# Staphylococcus aureus kdpE Transcriptional regulatory protein KdpE

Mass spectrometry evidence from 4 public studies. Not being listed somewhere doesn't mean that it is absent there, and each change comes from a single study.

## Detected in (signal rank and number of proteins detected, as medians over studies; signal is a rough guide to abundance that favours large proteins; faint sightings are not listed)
• cultured cells  #800 of 1500 (2 studies, 770 to 830)

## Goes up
• Stk1 (pknB) disruption vs control sdrE disruption — Staphylococcus aureus USA300 JE2 transposon mutants grown overnight in Todd Hewitt broth — 2.4-fold (n=4)

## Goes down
• monensin-resistant mutant 2 vs susceptible parent strain — Staphylococcus aureus USA300 JE2 strains grown in Mueller-Hinton broth — 3-fold (n=2)
• monensin-resistant mutant 3 vs susceptible parent strain — Staphylococcus aureus USA300 JE2 strains grown in Mueller-Hinton broth — 1.7-fold (n=2)
• monensin-resistant mutant 4 vs susceptible parent strain — Staphylococcus aureus USA300 JE2 strains grown in Mueller-Hinton broth — 1.5-fold (n=2)